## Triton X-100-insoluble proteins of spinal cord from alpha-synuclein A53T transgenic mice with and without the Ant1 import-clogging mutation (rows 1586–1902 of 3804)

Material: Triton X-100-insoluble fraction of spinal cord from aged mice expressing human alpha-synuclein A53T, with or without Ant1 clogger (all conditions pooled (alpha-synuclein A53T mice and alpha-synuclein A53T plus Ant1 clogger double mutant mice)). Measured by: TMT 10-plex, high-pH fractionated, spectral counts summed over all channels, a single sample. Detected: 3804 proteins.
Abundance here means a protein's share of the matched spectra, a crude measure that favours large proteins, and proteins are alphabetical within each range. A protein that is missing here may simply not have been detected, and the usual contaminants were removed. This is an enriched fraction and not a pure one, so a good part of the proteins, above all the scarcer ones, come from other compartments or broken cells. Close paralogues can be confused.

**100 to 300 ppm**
Putative adenosylhomocysteinase 3 (Ahcyl2) [Q68FL4]: annotated in: cytoplasm and microsome; Anoctamin-10 (Ano10) [Q8BH79]: annotated in: cell membrane; MICOS complex subunit Mic27 (Apool) [Q78IK4]: annotated in: mitochondrion; ATP synthase F(0) complex subunit f, mitochondrial (Atp5mf) [P56135]: annotated in: mitochondrion; CaM kinase-like vesicle-associated protein (Camkv) [Q3UHL1]: annotated in: cell membrane and cytoplasmic vesicle membrane; DnaJ homolog subfamily B member 1 (Dnajb1) [Q9QYJ3]: annotated in: cytoplasm and nucleus; Exocyst complex component 8 (Exoc8) [Q6PGF7]: annotated in: cytoplasm and perinuclear region; Glutathione S-transferase A4 (Gsta4) [P24472]: annotated in: cytoplasm; Heat shock factor-binding protein 1 (Hsbp1) [Q9CQZ1]: annotated in: nucleus; Heat shock 70 kDa protein 1A (Hspa1a) [Q61696]: annotated in: cytoplasm and nucleus; Microtubule-associated protein 1 light chain 3 alpha (Map1lc3a) [Q91VR7]: annotated in: endomembrane system and cytoplasmic vesicle; Dual specificity mitogen-activated protein kinase kinase 1 (Map2k1) [P31938]: annotated in: cytoplasm and cytoskeleton; Nuclear pore complex protein Nup133 (Nup133) [Q8R0G9]: annotated in: nucleus and nuclear pore complex; Xaa-Pro dipeptidase (Pepd) [Q11136]; Pyridoxal phosphate homeostasis protein (Plpbp) [Q9Z2Y8]; cAMP-dependent protein kinase type II-beta regulatory subunit (Prkar2b) [P31324]: annotated in: cytoplasm and cell membrane; Phosphoribosyl pyrophosphate synthase-associated protein 1 (Prpsap1) [Q9D0M1]; Proteasome subunit alpha type-5 (Psma5) [Q9Z2U1]: annotated in: cytoplasm and nucleus; RalBP1-associated Eps domain-containing protein 1 (Reps1) [O54916]: annotated in: membrane and clathrin-coated pit; NAD(+) hydrolase SARM1 (Sarm1) [Q6PDS3]: annotated in: cytoplasm and cell projection; Serine incorporator 1 (Serinc1) [Q9QZI8]: annotated in: endoplasmic reticulum; U2 small nuclear ribonucleoprotein A' (Snrpa1) [P57784]: annotated in: nucleus; Sortilin (Sort1) [Q6PHU5]: annotated in: Golgi and endosome membrane; FACT complex subunit SSRP1 (Ssrp1) [Q08943]: annotated in: nucleus and chromosome.
Synaptotagmin-1 (Syt1) [P46096]: annotated in: cytoplasmic vesicle and secretory vesicle membrane; U2 snRNP-associated SURP motif-containing protein (U2surp) [Q6NV83]: annotated in: nucleus; Vesicle-associated membrane protein-associated protein B (Vapb) [Q9QY76]: annotated in: endoplasmic reticulum.

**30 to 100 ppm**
Very long-chain specific acyl-CoA dehydrogenase, mitochondrial (Acadvl) [P50544]: annotated in: mitochondrion; Acetyl-CoA acetyltransferase, cytosolic (Acat2) [Q8CAY6]: annotated in: cytoplasm and cytosol; Acyl-CoA-binding domain-containing protein 5 (Acbd5) [Q5XG73]: annotated in: peroxisome; Acyl-coenzyme A thioesterase 9, mitochondrial (Acot9) [Q9R0X4]: annotated in: mitochondrion; Disintegrin and metalloproteinase domain-containing protein 10 (Adam10) [O35598]: annotated in: cell membrane and Golgi; AarF domain-containing protein kinase 1 (Adck1) [Q9D0L4]: annotated in: mitochondrion; Acylglycerol kinase, mitochondrial (Agk) [Q9ESW4]: annotated in: mitochondrion; 1-acyl-sn-glycerol-3-phosphate acyltransferase delta (Agpat4) [Q8K4X7]: annotated in: endoplasmic reticulum; Axin interactor, dorsalization-associated protein (Aida) [Q8C4Q6]; aldose reductase (Akr1b10) [Q8BIV6]; RAC-alpha serine/threonine-protein kinase (Akt1) [P31750]: annotated in: cytoplasm and nucleus; THO complex subunit 4 (Alyref) [O08583]: annotated in: nucleus and cytoplasm; Serine/threonine-protein phosphatase 6 regulatory ankyrin repeat subunit A (Ankrd28) [Q505D1]: annotated in: nucleus and nucleoplasm; AP-1 complex subunit gamma-1 (Ap1g1) [P22892]: annotated in: Golgi and cytoplasmic vesicle; AP-3 complex subunit beta-1 (Ap3b1) [Q9Z1T1]: annotated in: cytoplasmic vesicle and clathrin-coated vesicle membrane; Adenomatous polyposis coli protein (Apc) [Q61315]: annotated in: cell junction and adherens junction; Amyloid beta precursor like protein 2 (Aplp2) [Q06335]: annotated in: cell membrane and nucleus; ADP-ribosylation factor 6 (Arf6) [P62331]: annotated in: cytoplasm and cytosol; Arginine and glutamate-rich protein 1 (Arglu1) [Q3UL36]: annotated in: nucleus and chromosome; Rho GTPase-activating protein 35 (Arhgap35) [Q91YM2]: annotated in: cytoplasm and cytoskeleton; Rho guanine nucleotide exchange factor 12 (Arhgef12) [Q8R4H2]: annotated in: cytoplasm and membrane; Actin-related protein 2/3 complex subunit 5 (Arpc5) [Q9CPW4]: annotated in: cytoplasm and cytoskeleton; Actin-related protein 2/3 complex subunit 5-like protein (Arpc5l) [Q9D898]: annotated in: cytoplasm and cytoskeleton; Aspartoacylase (Aspa) [Q8R3P0]: annotated in: cytoplasm and nucleus; Argininosuccinate synthase (Ass1) [P16460]: annotated in: cytoplasm and cytosol.
Ubiquitin-like-conjugating enzyme ATG3 (Atg3) [Q9CPX6]: annotated in: cytoplasm; Atlastin-3 (Atl3) [Q91YH5]: annotated in: endoplasmic reticulum; Sarcoplasmic/endoplasmic reticulum calcium ATPase 1 (Atp2a1) [Q8R429]: annotated in: endoplasmic reticulum and sarcoplasmic reticulum membrane; ATP synthase F(0) complex subunit g, mitochondrial (Atp5mg) [Q9CPQ8]: annotated in: mitochondrion; Ataxin-10 (Atxn10) [P28658]: annotated in: cytoplasm and perinuclear region; BAG family molecular chaperone regulator 2 (Bag2) [Q91YN9]; Basal cell adhesion molecule (Bcam) [Q9R069]: annotated in: cell membrane; Biliverdin reductase A (Blvra) [Q9CY64]: annotated in: cytoplasm and cytosol; 3'(2'),5'-bisphosphate nucleotidase 1 (Bpnt1) [Q9Z0S1]; Serine/threonine-protein kinase B-raf (Braf) [P28028]: annotated in: nucleus and cytoplasm; Voltage-dependent N-type calcium channel subunit alpha-1B (Cacna1b) [O55017]: annotated in: membrane; Calcium/calmodulin-dependent protein kinase type 1D (Camk1d) [Q8BW96]: annotated in: cytoplasm and nucleus; Cyclin-Y (Ccny) [Q8BGU5]: annotated in: cell membrane; CD151 antigen (Cd151) [O35566]: annotated in: cell membrane; CD63 antigen (Cd63) [P41731]: annotated in: cell membrane and lysosome; Cdc42 effector protein 4 (Cdc42ep4) [Q9JM96]: annotated in: endomembrane system and cytoplasm; Chromodomain-helicase-DNA-binding protein 4 (Chd4) [Q6PDQ2]: annotated in: nucleus and cytoplasm; Chitinase domain-containing protein 1 (Chid1) [Q922Q9]: annotated in: secreted and lysosome; Charged multivesicular body protein 1B1 (Chmp1b1) [Q99LU0]: annotated in: cytoplasm and cytosol; Charged multivesicular body protein 2a (Chmp2a) [Q9DB34]: annotated in: late endosome membrane and cytoplasm; Cold-inducible RNA-binding protein (Cirbp) [P60824]: annotated in: nucleus and nucleoplasm; C-type lectin domain family 2 member L (Clec2l) [P0C7M9]: annotated in: membrane; Calsyntenin-1 (Clstn1) [Q9EPL2]: annotated in: postsynaptic cell membrane and endoplasmic reticulum; Calsyntenin-3 (Clstn3) [Q99JH7]: annotated in: postsynaptic cell membrane and endoplasmic reticulum; Metal transporter CNNM1 (Cnnm1) [Q0GA42]: annotated in: cell membrane.
COP9 signalosome complex subunit 3 (Cops3) [O88543]: annotated in: cytoplasm and nucleus; Carnitine O-palmitoyltransferase 1, liver isoform (Cpt1a) [P97742]: annotated in: mitochondrion; Adapter molecule crk (Crk) [Q64010]: annotated in: cytoplasm and cell membrane; CBP80/20-dependent translation initiation factor (Ctif) [Q6PEE2]: annotated in: cytoplasm and perinuclear region; CTP synthase 1 (Ctps1) [P70698]: annotated in: cytoplasm and cytosol; NADH-cytochrome b5 reductase 1 (Cyb5r1) [Q9DB73]: annotated in: membrane; DDB1- and CUL4-associated factor 7 (Dcaf7) [P61963]: annotated in: cytoplasm and nucleus; D-dopachrome decarboxylase (Ddt) [O35215]: annotated in: cytoplasm; Probable ATP-dependent RNA helicase DDX23 (Ddx23) [D3Z0M9]; Protein DEK (Dek) [Q7TNV0]: annotated in: nucleus; Putative ATP-dependent RNA helicase DHX57 (Dhx57) [Q6P5D3]; Disco interacting protein 2 homolog C (Dip2c) [E9PWR4]; Disks large homolog 3 (Dlg3) [P70175]; DnaJ homolog subfamily B member 11 (Dnajb11) [Q99KV1]: annotated in: endoplasmic reticulum; Auxilin (Dnajc6) [Q80TZ3]: annotated in: cytoplasmic vesicle and clathrin-coated vesicle; Dynamin-2 (Dnm2) [P39054]: annotated in: cytoplasm and cytoskeleton; Dedicator of cytokinesis protein 3 (Dock3) [Q8CIQ7]: annotated in: cytoplasm; D-aminoacyl-tRNA deacylase 1 (Dtd1) [Q9DD18]: annotated in: nucleus and cytoplasm; Double zinc ribbon and ankyrin repeat-containing protein 1 (Dzank1) [Q8C008]: annotated in: cytoplasm and cytoskeleton; Early endosome antigen 1 (Eea1) [Q8BL66]: annotated in: cytoplasm and early endosome membrane; Protein EFR3 homolog B (Efr3b) [Q6ZQ18]: annotated in: cell membrane and cytoplasm; EH domain-containing protein 3 (Ehd3) [Q9QXY6]: annotated in: recycling endosome membrane and cell membrane; Eukaryotic translation initiation factor 2 subunit 1 (Eif2s1) [Q6ZWX6]: annotated in: cytoplasm and stress granule; Eukaryotic initiation factor 4A-I (Eif4a1) [P60843]: annotated in: cytoplasm and perinuclear region; ELAV-like protein 3 (Elavl3) [Q60900].
Elongator complex protein 3 (Elp3) [Q9CZX0]: annotated in: cytoplasm and nucleus; Epsin-2 (Epn2) [Q8CHU3]: annotated in: cytoplasm; Epidermal growth factor receptor kinase substrate 8 (Eps8) [Q08509]: annotated in: cytoplasm and cell cortex; Extended synaptotagmin-2 (Esyt2) [Q3TZZ7]: annotated in: cell membrane and endoplasmic reticulum; Exocyst complex component 1 (Exoc1) [Q8R3S6]: annotated in: midbody and midbody ring; Exocyst complex component 2 (Exoc2) [Q9D4H1]: annotated in: midbody and midbody ring; Exocyst complex component 7 (Exoc7) [O35250]: annotated in: cytoplasm and cytosol; FAS-associated factor 2 (Faf2) [Q3TDN2]: annotated in: cytoplasm and lipid droplet; Fumarylacetoacetase (Fah) [P35505]; Protein FAM177A1 (Fam177a1) [Q8BR63]; Farnesyl pyrophosphate synthase (Fdps) [Q920E5]: annotated in: cytoplasm; Mitochondrial fission 1 protein (Fis1) [Q9CQ92]: annotated in: mitochondrion and peroxisome; Peptidyl-prolyl cis-trans isomerase FKBP1A (Fkbp1a) [P26883]: annotated in: cytoplasm and cytosol; Peptidyl-prolyl cis-trans isomerase FKBP3 (Fkbp3) [Q62446]: annotated in: nucleus; Formin-2 (Fmn2) [Q9JL04]: annotated in: cytoplasm and cytoskeleton; Formin-binding protein 1 (Fnbp1) [Q80TY0]: annotated in: cytoplasm and cytoskeleton; Gamma-aminobutyric acid receptor-associated protein-like 2 (Gabarapl2) [P60521]: annotated in: cytoplasmic vesicle and autophagosome; Glutamate decarboxylase 1 (Gad1) [P48318]; Putative gag-pol protein (gag-pol) [Q1W5W7]; GTPase-activating protein and VPS9 domain-containing protein 1 (Gapvd1) [Q6PAR5]: annotated in: membrane and endosome; Gem-associated protein 5 (Gemin5) [Q8BX17]: annotated in: nucleus and nucleoplasm; Glycine receptor subunit beta (Glrb) [P48168]: annotated in: postsynaptic cell membrane and synapse; Glia maturation factor beta (Gmfb) [Q9CQI3]; GMP reductase 1 (Gmpr) [Q9DCZ1]; Guanine nucleotide-binding protein subunit beta-5 (Gnb5) [P62881]: annotated in: membrane.
Prosaposin receptor GPR37 (Gpr37) [Q9QY42]: annotated in: cell projection and dendrite; G-protein coupled receptor-associated sorting protein 1 (Gprasp1) [Q5U4C1]: annotated in: cytoplasm; Glyoxylate reductase/hydroxypyruvate reductase (Grhpr) [Q91Z53]; Progranulin (Grn) [P28798]: annotated in: secreted and lysosome; Eukaryotic peptide chain release factor GTP-binding subunit ERF3A (Gspt1) [Q8R050]; Glutathione S-transferase Mu 7 (Gstm7) [Q80W21]: annotated in: cytoplasm; Guanylate cyclase soluble subunit beta-1 (Gucy1b1) [O54865]: annotated in: cytoplasm; Glycogen [starch] synthase, muscle (Gys1) [Q9Z1E4]; Histone H1.2 (H1-2) [P15864]: annotated in: nucleus and chromosome; Hydroxyacylglutathione hydrolase, mitochondrial (Hagh) [Q99KB8]: annotated in: mitochondrion and cytoplasm; Histone deacetylase 11 (Hdac11) [Q91WA3]: annotated in: nucleus; Hepatoma-derived growth factor (Hdgf) [P51859]: annotated in: nucleus and cytoplasm; Haloacid dehalogenase-like hydrolase domain-containing protein 2 (Hdhd2) [Q3UGR5]; HECT domain E3 ubiquitin protein ligase 4 (Hectd4) [E9Q2E4]; E3 ubiquitin-protein ligase HECW1 (Hecw1) [Q8K4P8]: annotated in: cytoplasm; E3 ubiquitin-protein ligase HECW2 (Hecw2) [Q6I6G8]: annotated in: cytoplasm and cytoskeleton; E3 ubiquitin-protein ligase HERC2 (Herc2) [Q4U2R1]: annotated in: cytoplasm and cytoskeleton; Beta-hexosaminidase subunit alpha (Hexa) [P29416]: annotated in: lysosome; Protein Hook homolog 3 (Hook3) [Q8BUK6]: annotated in: cytoplasm and cytoskeleton; Serine protease HTRA2, mitochondrial (Htra2) [Q9JIY5]: annotated in: mitochondrion; E3 ubiquitin-protein ligase HUWE1 (Huwe1) [Q7TMY8]: annotated in: cytoplasm and nucleus; Isocitrate dehydrogenase [NADP], mitochondrial (Idh2) [P54071]: annotated in: mitochondrion; Interferon-induced protein with tetratricopeptide repeats 3 (Ifit3) [Q64345]: annotated in: cytoplasm and mitochondrion; Interleukin-1 receptor accessory protein (Il1rap) [Q61730]: annotated in: cell membrane and secreted; Inositol polyphosphate-4-phosphatase type I A (Inpp4a) [Q9EPW0]: annotated in: early endosome membrane and recycling endosome membrane.
Integral membrane protein 2B (Itm2b) [O89051]: annotated in: Golgi and cell membrane; Intersectin-2 (Itsn2) [Q9Z0R6]: annotated in: cytoplasm; Isovaleryl-CoA dehydrogenase, mitochondrial (Ivd) [Q9JHI5]: annotated in: mitochondrion; Kinesin family member 13B (Kif13b) [A0A286YCV9]; Kinesin-like protein KIF3A (Kif3a) [P28741]: annotated in: cytoplasm and cytoskeleton; Kinesin-like protein KIF3B (Kif3b) [Q61771]: annotated in: cytoplasm and cytoskeleton; Kallikrein i (Klni) [A0A1R3UGK6]; Lysosome-associated membrane glycoprotein 1 (Lamp1) [P11438]: annotated in: lysosome and endosome membrane; Leucine--tRNA ligase, cytoplasmic (Lars1) [Q8BMJ2]: annotated in: cytoplasm; Delta(14)-sterol reductase LBR (Lbr) [Q3U9G9]: annotated in: nucleus and cytoplasm; Lon protease homolog, mitochondrial (Lonp1) [Q8CGK3]: annotated in: mitochondrion; Alpha-2-macroglobulin receptor-associated protein (Lrpap1) [P55302]: annotated in: rough endoplasmic reticulum lumen and endoplasmic reticulum; Latexin (Lxn) [P70202]: annotated in: cytoplasm; Acyl-protein thioesterase 2 (Lypla2) [Q9WTL7]: annotated in: cytoplasm; Lysozyme C-2 (Lyz2) [P08905]: annotated in: secreted; Dual specificity mitogen-activated protein kinase kinase 4 (Map2k4) [P47809]: annotated in: cytoplasm and nucleus; MAP6 domain-containing protein 1 (Map6d1) [Q14BB9]: annotated in: Golgi and cytoplasm; Microtubule-associated protein RP/EB family member 1 (Mapre1) [Q61166]: annotated in: cytoplasm and cytoskeleton; S-adenosylmethionine synthase isoform type-2 (Mat2a) [Q3THS6]; Midasin (Mdn1) [A2ANY6]; Methionine aminopeptidase 2 (Metap2) [O08663]: annotated in: cytoplasm; MICOS complex subunit Mic10 (Micos10) [Q7TNS2]: annotated in: mitochondrion; MICOS complex subunit MIC13 (Micos13) [Q8R404]: annotated in: mitochondrion; Myeloid leukemia factor 2 (Mlf2) [Q99KX1]: annotated in: cytoplasm and nucleus; Mannose-6-phosphate isomerase (Mpi) [Q924M7]: annotated in: cytoplasm.
Small ribosomal subunit protein mS23 (Mrps23) [Q8VE22]: annotated in: mitochondrion; Small ribosomal subunit protein uS7m (Mrps7) [Q80X85]: annotated in: mitochondrion; RNA-binding protein Musashi homolog 2 (Msi2) [Q920Q6]: annotated in: cytoplasm; Mitochondrial fission regulator 1-like (Mtfr1l) [Q9CWE0]: annotated in: mitochondrion; NAD kinase 2, mitochondrial (Nadk2) [Q8C5H8]: annotated in: mitochondrion; Nucleosome assembly protein 1-like 1 (Nap1l1) [P28656]: annotated in: nucleus and cytoplasm; N-acyl-phosphatidylethanolamine-hydrolyzing phospholipase D (Napepld) [Q8BH82]: annotated in: Golgi and early endosome membrane; Neuroblastoma amplified sequence (Nbas) [E9Q411]; Neurocalcin-delta (Ncald) [Q91X97]; Nuclear cap-binding protein subunit 1 (Ncbp1) [Q3UYV9]: annotated in: nucleus and cytoplasm; NADH dehydrogenase [ubiquinone] 1 alpha subcomplex subunit 11 (Ndufa11) [Q9D8B4]: annotated in: mitochondrion; Adaptin ear-binding coat-associated protein 1 (Necap1) [Q9CR95]: annotated in: cytoplasmic vesicle and clathrin-coated vesicle membrane; Merlin (Nf2) [P46662]: annotated in: cell membrane and cell projection; Na(+)/H(+) exchange regulatory cofactor NHE-RF2 (Nherf2) [Q9JHL1]: annotated in: endomembrane system and nucleus; NLR family member X1 (Nlrx1) [Q3TL44]: annotated in: mitochondrion; NmrA-like family domain-containing protein 1 (Nmral1) [Q8K2T1]: annotated in: cytoplasm and perinuclear region; Nucleolar and coiled-body phosphoprotein 1 (Nolc1) [E9Q5C9]: annotated in: nucleus and nucleolus; Neurexin-1 (Nrxn1) [Q9CS84]: annotated in: presynaptic cell membrane; Nuclear pore complex protein Nup155 (Nup155) [Q99P88]: annotated in: nucleus and nuclear pore complex; Noelin-2 (Olfm2) [Q8BM13]: annotated in: secreted and synapse; Oxysterol-binding protein 1 (Osbp) [Q3B7Z2]: annotated in: cytoplasm and cytosol; Oxysterol-binding protein-related protein 1 (Osbpl1a) [Q91XL9]: annotated in: late endosome; Pre-B-cell leukemia transcription factor-interacting protein 1 (Pbxip1) [Q3TVI8]: annotated in: cytoplasm and cytoskeleton; Ethanolamine-phosphate cytidylyltransferase (Pcyt2) [Q922E4]; Programmed cell death protein 5 (Pdcd5) [P56812].
Pyruvate dehydrogenase protein X component, mitochondrial (Pdhx) [Q8BKZ9]: annotated in: mitochondrion; [Pyruvate dehydrogenase (acetyl-transferring)] kinase isozyme 3, mitochondrial (Pdk3) [Q922H2]: annotated in: mitochondrion; Proenkephalin-A (Penk) [P22005]: annotated in: cytoplasmic vesicle and secretory vesicle; Prefoldin subunit 2 (Pfdn2) [O70591]: annotated in: nucleus and cytoplasm; Prefoldin subunit 6 (Pfdn6) [Q03958]; Phosphoglucomutase-like protein 5 (Pgm5) [Q8BZF8]: annotated in: cell junction and adherens junction; Phosphatidylinositol 4,5-bisphosphate 3-kinase catalytic subunit beta isoform (Pik3cb) [Q8BTI9]: annotated in: cytoplasm and nucleus; Plastin-1 (Pls1) [Q3V0K9]: annotated in: cytoplasm and cell projection; Liprin-alpha 4 (Ppfia4) [B8QI36]; Protein phosphatase 1A (Ppm1a) [P49443]: annotated in: nucleus and cytoplasm; Protein phosphatase 1 regulatory subunit 7 (Ppp1r7) [Q3UM45]: annotated in: nucleus; Thioredoxin-dependent peroxide reductase, mitochondrial (Prdx3) [P20108]: annotated in: mitochondrion and cytoplasm; Guanine nucleotide-exchange factor SEC12 (Preb) [Q9WUQ2]: annotated in: endoplasmic reticulum and nucleus; cAMP-dependent protein kinase type I-beta regulatory subunit (Prkar1b) [P12849]: annotated in: cell membrane; Protein kinase C gamma type (Prkcg) [P63318]: annotated in: cytoplasm and perinuclear region; Glucosidase 2 subunit beta (Prkcsh) [O08795]: annotated in: endoplasmic reticulum; Interferon-inducible double-stranded RNA-dependent protein kinase activator A (Prkra) [Q9WTX2]: annotated in: cytoplasm and perinuclear region; Pre-mRNA-processing factor 40 homolog A (Prpf40a) [Q9R1C7]: annotated in: nucleus; Pre-mRNA-processing factor 6 (Prpf6) [Q91YR7]: annotated in: nucleus and nucleoplasm; 26S proteasome non-ATPase regulatory subunit 4 (Psmd4) [O35226]; Small ribosomal subunit protein mS39 (Ptcd3) [Q14C51]: annotated in: mitochondrion; Parathymosin (Ptms) [Q9D0J8]; Serine/threonine-protein phosphatase 2A activator (Ptpa) [P58389]: annotated in: cytoplasm and nucleus; Receptor-type tyrosine-protein phosphatase N2 (Ptprn2) [P80560]: annotated in: cytoplasmic vesicle and secretory vesicle membrane; Receptor-type tyrosine-protein phosphatase S (Ptprs) [B0V2N1]: annotated in: cell membrane and cell projection.
Peptidyl-tRNA hydrolase 2, mitochondrial (Ptrh2) [Q8R2Y8]: annotated in: mitochondrion; Uncharacterized protein C1orf198 homolog (Q8C3W1): annotated in: cytoplasm; Ras-related protein Rab-12 (Rab12) [P35283]: annotated in: recycling endosome membrane and lysosome; Ras-related protein Rab-21 (Rab21) [P35282]: annotated in: endoplasmic reticulum and Golgi; Ras-related protein Rab-39B (Rab39b) [Q8BHC1]: annotated in: cell membrane and cytoplasmic vesicle membrane; Ras-related protein Rab-5B (Rab5b) [P61021]: annotated in: cell membrane and early endosome membrane; UV excision repair protein RAD23 homolog B (Rad23b) [P54728]: annotated in: nucleus and cytoplasm; Ran-specific GTPase-activating protein (Ranbp1) [P34022]; Rap1 GTPase-activating protein 1 (Rap1gap) [A2ALS5]: annotated in: Golgi; Ras-related protein Rap-2a (Rap2a) [Q80ZJ1]: annotated in: midbody and cell projection; RNA-binding protein 10 (Rbm10) [Q99KG3]: annotated in: nucleus; Splicing factor 45 (Rbm17) [Q8JZX4]: annotated in: nucleus; Regulator of G-protein signaling 6 (Rgs6) [Q9Z2H2]: annotated in: cytoplasm and cytosol; Chaperone Ric-8A (Ric8a) [Q3TIR3]: annotated in: cytoplasm and cell cortex; Large ribosomal subunit protein eL43 (Rpl37a) [P61514]: annotated in: cytoplasm; Large ribosomal subunit protein eL38 (Rpl38) [Q9JJI8]: annotated in: cytoplasm; Small ribosomal subunit protein eS26 (Rps26) [P62855]: annotated in: cytoplasm and cytosol; Ribosomal protein S6 kinase alpha-1 (Rps6ka1) [P18653]: annotated in: nucleus and cytoplasm; Regulatory-associated protein of mTOR (Rptor) [Q8K4Q0]: annotated in: cytoplasm and lysosome; Ras-related GTP-binding protein C (Rragc) [Q99K70]: annotated in: cytoplasm and nucleus; RNA 3'-terminal phosphate cyclase (RtcA) [Q9D7H3]: annotated in: nucleus and nucleoplasm; Protein S100-A16 (S100a16) [Q9D708]: annotated in: nucleus and nucleolus; Protein SCAI (Scai) [Q8C8N2]: annotated in: membrane and nucleus; Sodium channel protein type 1 subunit alpha (Scn1a) [A2APX8]: annotated in: cell membrane; Sodium channel protein type 8 subunit alpha (Scn8a) [Q9WTU3]: annotated in: cell membrane and cell projection.
Sterol carrier protein 2 (Scp2) [P32020]: annotated in: cytoplasm and peroxisome; Syndecan-4 (Sdc4) [O35988]: annotated in: membrane and secreted; 45 kDa calcium-binding protein (Sdf4) [Q61112]: annotated in: Golgi; Protein SEC13 homolog (Sec13) [Q9D1M0]: annotated in: cytoplasmic vesicle and copii-coated vesicle membrane; Protein transport protein Sec61 subunit alpha isoform 1 (Sec61a1) [P61620]: annotated in: endoplasmic reticulum; Splicing factor 3A subunit 3 (Sf3a3) [Q9D554]: annotated in: nucleus; SH3 domain-binding glutamic acid-rich-like protein 2 (Sh3bgrl2) [Q8BG73]: annotated in: nucleus; SH3 domain-binding glutamic acid-rich-like protein 3 (Sh3bgrl3) [Q91VW3]: annotated in: cytoplasm and cytosol; SH3 and multiple ankyrin repeat domains protein 1 (Shank1) [D3YZU1]: annotated in: cytoplasm and synapse; Protein Shroom2 (Shroom2) [A2ALU4]: annotated in: apical cell membrane and cell junction; Signal-induced proliferation-associated 1-like protein 2 (Sipa1l2) [Q80TE4]; Monocarboxylate transporter 1 (Slc16a1) [P53986]: annotated in: cell membrane and basolateral cell membrane; Long-chain fatty acid transport protein 1 (Slc27a1) [Q60714]: annotated in: cell membrane and mitochondrion; Sodium/calcium exchanger 1 (Slc8a1) [P70414]: annotated in: cell membrane; Small nuclear ribonucleoprotein Sm D2 (Snrpd2) [P62317]: annotated in: cytoplasm and cytosol; Sorting nexin-27 (Snx27) [Q3UHD6]: annotated in: early endosome membrane and cytoplasm; Sorting nexin-5 (Snx5) [Q9D8U8]: annotated in: endosome and early endosome; Sorbitol dehydrogenase (Sord) [Q64442]: annotated in: mitochondrion and cell projection; Spartin (Spart) [Q8R1X6]: annotated in: cytoplasm and midbody; Serrate RNA effector molecule homolog (Srrt) [Q99MR6]: annotated in: nucleus and nucleoplasm; Serine/arginine-rich splicing factor 4 (Srsf4) [Q8VE97]: annotated in: nucleus; Dolichyl-diphosphooligosaccharide--protein glycosyltransferase subunit STT3A (Stt3a) [P46978]: annotated in: endoplasmic reticulum; Syntaxin-4 (Stx4) [P70452]: annotated in: cell membrane and cell projection; Syntaxin-binding protein 5 (Stxbp5) [Q8K400]: annotated in: cytoplasm and cell membrane; Protein SGT1 homolog (Sugt1) [Q9CX34]: annotated in: cytoplasm and nucleus.
Transcription elongation factor SPT6 (Supt6h) [Q62383]: annotated in: nucleus; Synaptotagmin-3 (Syt3) [O35681]: annotated in: cell membrane and cytoplasmic vesicle; TAF15 RNA polymerase II, TATA box binding protein (TBP)-associated factor (Taf15) [Q8BQ46]; Transgelin-2 (Tagln2) [Q9WVA4]; Tubulin-folding cofactor B (Tbcb) [Q9D1E6]: annotated in: cytoplasm and cytoskeleton; T-complex protein 11-like protein 1 (Tcp11l1) [Q8BTG3]; Transforming growth factor-beta-induced protein ig-h3 (Tgfbi) [P82198]: annotated in: secreted and extracellular space; Protein THEM6 (Them6) [Q80ZW2]: annotated in: secreted; Mitochondrial import inner membrane translocase subunit TIM44 (Timm44) [O35857]: annotated in: mitochondrion; Tropomodulin-3 (Tmod3) [Q9JHJ0]: annotated in: cytoplasm and cytoskeleton; Protein disulfide-isomerase TMX3 (Tmx3) [Q8BXZ1]: annotated in: endoplasmic reticulum; 182 kDa tankyrase-1-binding protein (Tnks1bp1) [P58871]: annotated in: nucleus and cytoplasm; Transportin-1 (Tnpo1) [Q8BFY9]: annotated in: cytoplasm and nucleus; Tumor protein D54 (Tpd52l2) [Q9CYZ2]; Translationally-controlled tumor protein (Tpt1) [P63028]: annotated in: cytoplasm; Trafficking protein particle complex subunit 3 (Trappc3) [O55013]: annotated in: Golgi and endoplasmic reticulum; E3 ubiquitin-protein ligase TRIM32 (Trim32) [Q8CH72]: annotated in: cytoplasm; Tubulin gamma-1 chain (Tubg1) [P83887]: annotated in: cytoplasm and cytoskeleton; Ubiquitin-like modifier-activating enzyme 5 (Uba5) [Q8VE47]: annotated in: cytoplasm and nucleus; Ubiquitin-conjugating enzyme E2 L3 (Ube2l3) [P68037]: annotated in: nucleus and cytoplasm; Ubiquitin-protein ligase E3A (Ube3a) [O08759]: annotated in: cytoplasm and nucleus; Ubiquitin-protein ligase E3C (Ube3c) [Q80U95]; UBX domain-containing protein 6 (Ubxn6) [Q99PL6]: annotated in: cytoplasm and cytosol; Cytochrome b-c1 complex subunit 9 (Uqcr10) [Q8R1I1]: annotated in: mitochondrion; Ubiquitin carboxyl-terminal hydrolase 15 (Usp15) [Q8R5H1]: annotated in: cytoplasm and nucleus.
Vesicle-associated membrane protein 1 (Vamp1) [Q62442]: annotated in: cytoplasmic vesicle and secretory vesicle; Valine--tRNA ligase (Vars1) [Q9Z1Q9]; Vacuolar protein sorting-associated protein 11 homolog (Vps11) [Q91W86]: annotated in: late endosome membrane and lysosome; Vacuolar protein sorting-associated protein 26B (Vps26b) [Q8C0E2]: annotated in: cytoplasm and membrane; Vam6/Vps39-like protein (Vps39) [Q8R5L3]: annotated in: cytoplasm and lysosome; Vacuolar protein sorting-associated protein VTA1 homolog (Vta1) [Q9CR26]: annotated in: cytoplasm and endosome membrane; WD repeat-containing protein 37 (Wdr37) [Q8CBE3]: annotated in: cytoplasm and nucleus; WD repeat-containing protein 41 (Wdr41) [Q3UDP0]: annotated in: cytoplasm; Synaptobrevin homolog YKT6 (Ykt6) [Q9CQW1]: annotated in: cytoplasm and cytosol; Zinc finger CCCH domain-containing protein 18 (Zc3h18) [Q0P678]: annotated in: nucleus; Zinc finger CCCH type containing 7B (Zc3h7b) [F8VPP8]; DBIRD complex subunit ZNF326 (Znf326) [O88291]: annotated in: nucleus; Zinc finger protein 512 (Znf512) [Q69Z99]: annotated in: nucleus; Zinc finger protein 638 (Znf638) [Q61464]: annotated in: nucleus; Zinc finger Ran-binding domain-containing protein 2 (Zranb2) [Q9R020]: annotated in: nucleus.